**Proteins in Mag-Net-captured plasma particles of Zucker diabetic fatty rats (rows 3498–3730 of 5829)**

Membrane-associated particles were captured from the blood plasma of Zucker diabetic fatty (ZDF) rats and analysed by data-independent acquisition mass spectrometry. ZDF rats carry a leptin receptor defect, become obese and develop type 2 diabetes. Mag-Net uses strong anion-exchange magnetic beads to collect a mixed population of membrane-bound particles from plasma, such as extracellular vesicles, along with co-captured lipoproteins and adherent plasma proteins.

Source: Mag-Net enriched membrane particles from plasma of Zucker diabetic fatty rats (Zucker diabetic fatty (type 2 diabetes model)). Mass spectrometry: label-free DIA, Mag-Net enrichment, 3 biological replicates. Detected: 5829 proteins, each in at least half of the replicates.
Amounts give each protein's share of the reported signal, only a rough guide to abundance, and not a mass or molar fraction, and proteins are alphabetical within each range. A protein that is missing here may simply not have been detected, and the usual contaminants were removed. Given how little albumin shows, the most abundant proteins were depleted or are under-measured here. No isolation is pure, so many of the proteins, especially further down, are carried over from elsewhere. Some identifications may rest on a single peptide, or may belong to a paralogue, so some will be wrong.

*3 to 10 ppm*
  Phospholipid-transporting ATPase ABCA3 (Abca3) [A0A0G2K1Q8]
  Broad substrate specificity ATP-binding cassette transporter ABCG2 (Abcg2) [Q80W57]
  Acyl-CoA-binding domain-containing protein 5 (Acbd5) [A0FKI7]
  Adiponectin d (Adipoq) [Q8K3R4]
  Arf-GAP domain and FG repeat-containing protein 1 (Agfg1) [Q4KLH5]
  RAC-gamma serine/threonine-protein kinase (Akt3) [Q63484]
  Aldehyde dehydrogenase 8 family, member A1 (Aldh8a1) [D3ZXY4]
  Dol-P-Man:Man(5)GlcNAc(2)-PP-Dol alpha-1,3-mannosyltransferase (Alg3) [M0R7D2]
  Anaphase-promoting complex subunit 2 (Anapc2) [F7EWF8]
  Anaphase-promoting complex subunit 4 (Anapc4) [D3ZUB7]
  Ankyrin-3 (Ank3) [O70511]
  RBR-type E3 ubiquitin transferase (Ankib1) [D4A731]
  Amyloid beta precursor protein binding family B member 1 interacting protein (Apbb1ip) [D3ZDZ1]
  ADP-ribosylation factor GTPase-activating protein 2 (Arfgap2) [Q3MID3]
  Armadillo-like helical domain containing 3 (Armh3) [A0A8I5ZM80]
  Arrestin domain-containing protein 1 (Arrdc1) [B0BNL6]
  Autophagy related 16-like 1 (Atg16l1) [D3ZFK6]
  V-type proton ATPase subunit F (Atp6v1f) [P50408]
  V-type proton ATPase subunit G (Atp6v1g1) [A0A8I6B3N3]
  BAG family molecular chaperone regulator 1 (Bag1) [B0K019]
  2-oxoisovalerate dehydrogenase subunit alpha, mitochondrial (Bckdha) [P11960]
  BET1-like protein (Bet1l) [O35152]
  Biogenesis of lysosomal organelles complex 1 subunit 4 (Bloc1s4) [G3V6R9]
  BLOC-1-related complex subunit 7 (Borcs7) [A0A8I5ZM67]
  Transcription factor BTF3 (Btf3) [F7EZE5]
  Complement C1r subcomponent-like protein (C1rl) [Q6IE64]
  Caspase-1 (Casp1) [P43527]
  CD99 antigen-like protein 2 (Cd99l2) [Q8R1R5]
  Carboxylic ester hydrolase (Ces2h) [Q32Q55]
  Cilia- and flagella-associated protein 36 (Cfap36) [Q4V8E4]
  Charged multivesicular body protein 2B (Chmp2b) [F1M8B7]
  Charged multivesicular body protein 7 (Chmp7) [D4A7H9]
  Beta-chimaerin (Chn2) [Q03070]
  Collagen alpha-1(I) chain (Col1a1) [P02454]
  Collagen alpha-1(III) chain (Col3a1) [P13941]
  Collagen type VI alpha 1 chain (Col6a1) [D3ZUL3]
  COMM domain containing 7 (Commd7) [F7FBG3]
  Cyclic AMP-responsive element-binding protein 3-like protein 3 (Creb3l3) [Q5FVM5]
  Casein kinase I isoform gamma-1 (Csnk1g1) [Q62761]
  Cystatin-S (Cst4) [P19313]
  Cytohesin-3 (Cyth3) [P97696]
  Death associated protein 3 (Dap3) [A0A0G2K264]
  DDB1- and CUL4-associated factor 11 (Dcaf11) [Q5M9G8]
  5'-(N(7)-methylguanosine 5'-triphospho)-[mRNA] hydrolase (Dcp1b) [D3ZZJ7]
  Dolichyldiphosphatase (Dolpp1) [A0A0G2JUS5]
  Protein dpy-30 homolog (Dpy30) [Q8K3E7]
  E3 ubiquitin-protein ligase (Dtx3l) [D3Z8X6]
  Receptor-binding cancer antigen expressed on SiSo cells (Ebag9) [Q5PQP2]
  3-beta-hydroxysteroid-Delta(8),Delta(7)-isomerase (Ebp) [Q9JJ46]
  alpha-1,2-Mannosidase (Edem3) [D4AB70]
  EH domain-containing protein 2 (Ehd2) [Q4V8H8]
  Eukaryotic translation initiation factor 2A (Eif2a) [D3ZUV3]
  Translation initiation factor eIF2B subunit alpha (Eif2b1) [Q64270]
  Eukaryotic translation initiation factor 2D (Eif2d) [Q5PPG7]
  Eukaryotic translation initiation factor 4E-binding protein 1 (Eif4ebp1) [Q62622]
  Embigin (Emb) [O88775]
  Ig-like domain-containing protein (ENSRNOG00000062608) [A0A8I6AHV2]
  Ig-like domain-containing protein (ENSRNOG00000062657) [A0A8I6G1P7]
  Ig-like domain-containing protein (ENSRNOG00000064389) [A0A8I6A090]
  Ig-like domain-containing protein (ENSRNOG00000066203) [A0A8I5ZYV4]
  Nuclear export mediator factor (ENSRNOG00000066358) [A0A8I6GHU4]
  RRM domain-containing protein (ENSRNOG00000067246) [A0A8I6A4I6]
  Ig-like domain-containing protein (ENSRNOG00000067551) [A0A8I6AIU4]
  Ig-like domain-containing protein (ENSRNOG00000070109) [A0A8I6AJI1]
  Ig-like domain-containing protein (ENSRNOG00000070189) [A0A8I6GLU1]
  Tubulin alpha chain (ENSRNOG00000070725) [A0A8I6AF82]
  Erythrocyte membrane protein band 4.1-like 3 (Epb41l3) [Q9JMB3]
  Erythropoietin receptor (Epor) [Q07303]
  Ecotropic viral integration site 5-like (Evi5l) [A0A0G2K1A4]
  Exosome component 6 (Exosc6) [D3ZW38]
  Leucine repeat adapter protein 25 (Fam89b) [Q566R4]
  Family with sequence similarity 98, member C (Fam98c) [F1LQ27]
  F-box/LRR-repeat protein 20 (Fbxl20) [Q9QZH7]
  F-box only protein 7 (Fbxo7) [Q68FS3]
  FYVE, RhoGEF and PH domain containing 3 (Fgd3) [A0A8I6AL39]
  Fragile X messenger ribonucleoprotein 1 (Fmr1) [Q80WE1]
  Frataxin, mitochondrial (Fxn) [D3ZYW7]
  N-acetylgalactosamine kinase (Galk2) [Q5XIG6]
  Polypeptide N-acetylgalactosaminyltransferase (Galnt15) [D4A3A9]
  N-acetylgalactosaminyltransferase 7 (Galnt7) [Q9R0C5]
  1,4-alpha-glucan branching enzyme (Gbe1) [A0A0G2JTB2]
  Glucosaminyl (N-acetyl) transferase 1 (Gcnt1) [Q64165]
  Gamma-glutamyl hydrolase (Ggh) [Q62867]
  GRB10 interacting GYF protein 1 (Gigyf1) [D3ZQJ3]
  Glucocorticoid induced 1 (Glcci1) [A0A8I6ACU6]
  GMP synthase [glutamine-hydrolyzing] (Gmps) [Q4V7C6]
  Golgin A1 (Golga1) [D4A6K4]
  Golgin subfamily A member 7 (Golga7) [Q6AYQ1]
  Golgi phosphoprotein 3-like (Golph3l) [Q66H74]
  Glypican 6 (Gpc6) [A0A096MJY1]
  Maleylacetoacetate isomerase (Gstz1) [P57113]
  Very-long-chain (3R)-3-hydroxyacyl-CoA dehydratase (Hacd3) [D4ABI7]
  HCLS1-associated protein X-1 (Hax1) [Q7TSE9]
  Beta-hexosaminidase subunit beta (Hexb) [Q6AXR4]
  High mobility group 20 B (Hmg20b) [D4A586]
  High mobility group protein B1 (Hmgb1) [P63159]
  Heterogeneous nuclear ribonucleoprotein C (Hnrnpc) [G3V9R8]
  Histidine rich calcium binding protein (Hrc) [G3V8S6]
  Putative hydroxypyruvate isomerase (Hyi) [F1LZJ4]
  RNA helicase (Ifih1) [G3V6W5]
  Insulin-like growth factor 1 receptor (Igf1r) [P24062]
  Iron-sulfur cluster assembly 2 (Isca2) [D4A4L5]
  Inositol-3-phosphate synthase 1 (Isyna1) [Q6AYK3]
  Integrin subunit alpha 11 (Itga11) [F1LUU1]
  Inosine triphosphate pyrophosphatase (Itpa) [D3ZW55]
  Kinesin-like protein KIF15 (Kif15) [Q7TSP2]
  Glutathione S-transferase LANCL1 (Lancl1) [Q9QX69]
  LARGE xylosyl- and glucuronyltransferase 1 (Large1) [A0A0G2K618]
  LETM1 domain containing 1 (Letmd1) [G3V996]
  Endothelial lipase (Lipg) [Q8VBX1]
  Lipoyltransferase 1 (Lipt1) [D3Z7Z4]
  Lysosomal cobalamin transport escort protein LMBD1 (Lmbrd1) [Q6AZ61]
  Lipase maturation factor (Lmf1) [A0A8I6ABF2]
  E3 ubiquitin-protein transferase MAEA (Maea) [Q5RKJ1]
  Protein mago nashi homolog (Magoh) [Q27W02]
  Endoplasmic reticulum mannosyl-oligosaccharide 1,2-alpha-mannosidase (Man1b1) [B2GUY0]
  Mitogen-activated protein kinase kinase kinase kinase 2 (Map4k2) [D3ZXB1]
  Mitogen-activated protein kinase 7 (Mapk7) [P0C865]
  Membrane associated ring-CH-type finger 5 (Marchf5) [F7FGS9]
  Mitochondrial intermediate peptidase (Mipep) [Q01992]
  Protein MIX23 (Mix23) [D4A305]
  Target of rapamycin complex subunit LST8 (Mlst8) [Q9Z2K5]
  72 kDa type IV collagenase (Mmp2) [P33436]
  Matrix metalloproteinase-9 (Mmp9) [P50282]
  Vacuolar fusion protein MON1 homolog (Mon1a) [B1WC06]
  Mannose-6-phosphate isomerase (Mpi) [Q68FX1]
  Mitochondrial ribosomal protein L47 (Mrpl47) [Q3B8R7]
  Myocardin related transcription factor A (Mrtfa) [A0A0G2JXC5]
  S-methyl-5'-thioadenosine phosphorylase (Mtap) [A0A0G2K583]
  Phosphatidylinositol-3,5-bisphosphate 3-phosphatase (Mtmr1) [A0A8I5Y1D5]
  Myeloid differentiation primary response protein MyD88 (Myd88) [Q6Y1S1]
  Myosin light chain 10 (Myl10) [D3ZCI9]
  Unconventional myosin-Va (Myo5a) [Q9QYF3]
  Cysteine desulfurase (Nfs1) [Q99P39]
  NPC intracellular cholesterol transporter 2 (Npc2) [A0A8I6AWS0]
  Neurexin-1 (Nrxn1) [Q63372]
  Cytosolic Fe-S cluster assembly factor NUBP2 (Nubp2) [Q68FS1]
  NudC domain-containing protein 1 (Nudcd1) [B5DFD1]
  Diphosphoinositol polyphosphate phosphohydrolase 1 (Nudt3) [Q566C7]
  Nuclear FMR1 interacting protein 2 (Nufip2) [A0A8I5ZQZ1]
  Nuclear pore glycoprotein p62 (Nup62) [P17955]
  OCIA domain-containing protein 1 (Ociad1) [Q5XIG4]
  Platelet-activating factor acetylhydrolase IB subunit alpha1 (Pafah1b3) [O35263]
  Phosphoprotein associated with glycosphingolipid-enriched microdomains 1 (Pag1) [Q9JM80]
  Palladin (Palld) [P0C5E3]
  PAN2-PAN3 deadenylation complex subunit PAN3 (Pan3) [D4ADM2]
  Protein mono-ADP-ribosyltransferase PARP16 (Parp16) [Q5U2Q4]
  PDZ domain-containing protein 2 (Pdzd2) [Q9QZR8]
  Peflin (Pef1) [Q641Z8]
  Peroxisomal biogenesis factor 11 beta (Pex11b) [F7FA09]
  Phosphatidylinositol 4-kinase type 2-beta (Pi4k2b) [Q5XIL2]
  PRKCA-binding protein (Pick1) [Q9EP80]
  Type 2 phosphatidylinositol 4,5-bisphosphate 4-phosphatase (Pip4p2) [Q4V888]
  Membrane-associated phosphatidylinositol transfer protein 1 (Pitpnm1) [Q5U2N3]
  Polycystin 1, transient receptor potential channel interacting (Pkd1) [F1MAD3]
  Pyruvate kinase PKLR (Pklr) [P12928]
  Pleckstrin homology domain-containing family M member 1 (Plekhm1) [Q5PQS0]
  Calcium-independent phospholipase A2-gamma (Pnpla8) [D3ZRC4]
  Amidophosphoribosyltransferase (Ppat) [P35433]
  Amine oxidase (Ppox) [D3ZVN7]
  Protein phosphatase 1, regulatory subunit 13B (Ppp1r13b) [A0A0G2KB61]
  cAMP-dependent protein kinase type II-alpha regulatory subunit (Prkar2a) [P12368]
  E3 ubiquitin-protein ligase parkin (Prkn) [Q9JK66]
  Phosphoserine phosphatase (Psph) [Q5M819]
  Tyrosine-protein phosphatase non-receptor type 23 (Ptpn23) [O88902]
  Sulfhydryl oxidase (Qsox2) [D3ZP13]
  RAB33B, member RAS oncogene family (Rab33b) [F1LW77]
  RAB5 interacting factor (Rab5if) [Q5FVK9]
  Histone-binding protein RBBP7 (Rbbp7) [Q71UF4]
  Regulator of chromosome condensation 2 (Rcc2) [F1LVV4]
  Radixin (Rdx) [Q5PQK5]
  Receptor expression-enhancing protein 6 (Reep6) [Q5XI60]
  RIKEN cDNA 8030462N17 gene (RGD1308601) [D4A3X1]
  N-terminal amino-acid N(alpha)-acetyltransferase NatA (RGD1560212) [A0A0G2K7P4]
  Ras homolog family member C (Rhoc) [A0A8I6AN62]
  RPTOR independent companion of MTOR, complex 2 (Rictor) [A0A8I5ZNG4]
  RING-type E3 ubiquitin transferase (Rnf126) [Q499Q1]
  Large ribosomal subunit protein uL14 (Rpl23) [P62832]
  Large ribosomal subunit protein eL38 (Rpl38) [P63174]
  Large ribosomal subunit protein eL39 (Rpl39) [P62893]
  Ribosome maturation protein SBDS (Sbds) [Q5RK30]
  SEC14-like lipid binding 5 (Sec14l5) [D4A8B0]
  SEC24 homolog D, COPII coat complex component (Sec24d) [G3V9S9]
  Selenoprotein O (Selenoo) [A0A0G2K1N9]
  Selenoprotein S (Selenos) [Q8VHV8]
  Vesicle transport protein (Sft2d3) [D3ZV26]
  SHC-transforming protein 1 (Shc1) [Q5M824]
  Solute carrier family 12, member 6 (Slc12a6) [G3V6N7]
  Solute carrier family 25, member 35 (Slc25a35) [B0BNI6]
  Mitochondrial coenzyme A transporter SLC25A42 (Slc25a42) [P0C546]
  Solute carrier family 2, facilitated glucose transporter member 4 (Slc2a4) [P19357]
  Sorting nexin 25 (Snx25) [A0A8I5ZS17]
  Sortilin-related receptor (Sorl1) [P0DSP1]
  SPG11 vesicle trafficking associated, spatacsin (Spg11) [A0A0G2JZP7]
  Protein spinster homolog 1 (Spns1) [Q2YDU8]
  SPRY domain-containing protein 4 (Spryd4) [Q4FZT8]
  protein-serine/threonine phosphatase (Ssh2) [F1M4Q5]
  ST8 alpha-N-acetyl-neuraminide alpha-2,8-sialyltransferase 6 (St8sia6) [Q6ZXC7]
  Signal transducer and activator of transcription (Stat6) [A0A0G2K2M3]
  Serine/threonine kinase 38 (Stk38) [A0A8I5ZLY4]
  Threonine--tRNA ligase, mitochondrial (Tars2) [Q68FW7]
  TBC1 domain family, member 5 (Tbc1d5) [A0A0G2K712]
  TBC1 domain containing kinase (Tbck) [A0A0G2K9Q0]
  Thromboxane A2 receptor (Tbxa2r) [P34978]
  Protein-glutamine gamma-glutamyltransferase 2 (Tgm2) [Q9WVJ6]
  Mitochondrial import inner membrane translocase subunit Tim9 (Timm9) [Q9WV97]
  Triokinase/FMN cyclase (Tkfc) [Q4KLZ6]
  Transmembrane protein 223 (Tmem223) [D4AC93]
  Transmembrane protein 63a (Tmem63a) [A0A0G2JVY4]
  Transmembrane protein 87B (Tmem87b) [D4A7B6]
  TATA element modulatory factor 1 (Tmf1) [A0A0G2JZ48]
  Protein-tyrosine sulfotransferase 1 (Tpst1) [Q3KR92]
  Trafficking protein particle complex subunit 10 (Trappc10) [F1MAQ4]
  E3 ubiquitin-protein ligase TRIP12 (Trip12) [F1LP64]
  Twisted gastrulation BMP signaling modulator 1 (Twsg1) [D4A9T2]
  Tyrosine-protein kinase (Txk) [Q501W1]
  Taxilin alpha (Txlna) [B2GV14]
  Ubiquitin conjugating enzyme E2 Q2 (Ube2q2) [A0A8I6AE35]
  Upstream binding protein 1 (Ubp1) [A0A8I6GFC7]
  Ubiquilin-1 (Ubqln1) [Q9JJP9]
  Ceramide glucosyltransferase (Ugcg) [Q9R0E0]
  Ubiquitin carboxyl-terminal hydrolase 16 (Usp16) [Q2KJ09]
  ubiquitinyl hydrolase 1 (Usp34) [A0A8I5ZVK3]
  VPS37B subunit of ESCRT-I (Vps37b) [A0A8I6ACY9]
  WD repeat and FYVE domain containing 1 (Wdfy1) [A0A0G2K3L8]
  WD and tetratricopeptide repeats 1 (Wdtc1) [D4A7Z0]
  Serine/threonine-protein kinase WNK4 (Wnk4) [Q7TPK6]
  Exportin 7 (Xpo7) [A0A0G2JWA3]
  RNA helicase (Ythdc2) [A0A8I5ZKH1]
  Zinc finger CCCH type containing 7 A (Zc3h7a) [D3ZP12]
  AN1-type zinc finger protein 2B (Zfand2b) [Q4KLG9]
  Zinc finger, SWIM-type containing 8 (Zswim8) [A0A8I6B124]
  Zyg-11 family member B, cell cycle regulator (Zyg11b) [F1M8P2]